Title: Drosophila melanogaster AIMP1 (AaRS-interacting multifunctional protein 1) [A1Z7K8]

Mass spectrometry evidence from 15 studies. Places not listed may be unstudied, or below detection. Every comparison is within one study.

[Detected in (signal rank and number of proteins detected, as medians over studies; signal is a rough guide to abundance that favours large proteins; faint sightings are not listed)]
• larva [#690 of 5100 (2 studies, 560 to 810)]
• prepupa [#1200 of 6900 (1 study)]
• testis [#1200 of 5700 (1 study)]
• S2 cells (Drosophila melanogaster with Cricket paralysis virus) [#640 of 1400 (1 study)]
• S2 cells [#680 of 1400 (1 study)]
• embryo [#750 of 1600 (1 study)]
• flight muscle [#1300 of 2200 (1 study)]
• head [#2000 of 5300 (3 studies, 1500 to 2400)]
• S2R+ cells [#2000 of 4200 (1 study)]

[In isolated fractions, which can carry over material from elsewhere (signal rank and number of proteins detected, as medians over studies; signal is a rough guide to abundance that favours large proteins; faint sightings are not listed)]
• S2 cells, lipid droplets [#590 of 4100 (1 study)]
• L2-4 cells, cytoplasm [#780 of 3300 (1 study)]
• L2-4 cells, soluble nuclear extract [#860 of 3800 (1 study)]

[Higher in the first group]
• salm knockdown vs wild type — indirect flight muscles of adult Drosophila melanogaster — 1.8× (n=2)

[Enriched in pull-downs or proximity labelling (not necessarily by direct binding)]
• cytosolic V5-TurboID vs lacZ without TurboID — NeutrAvidin pull-downs of biotinylated proteins from fat body of Drosophila melanogaster larvae 0 h after wing imaginal disc ablation — 10× (n=3)
• cytosolic V5-TurboID vs lacZ without TurboID — NeutrAvidin pull-downs of biotinylated proteins from fat body of non-ablated Drosophila melanogaster larvae, sampled at the 0 h time point — 10× (n=3)
• double-stranded ISD vs single-stranded ISD DNA — nucleic acid affinity pull-downs from lysates of Drosophila melanogaster S2 cells — quantified only in dsISD DNA (n=3)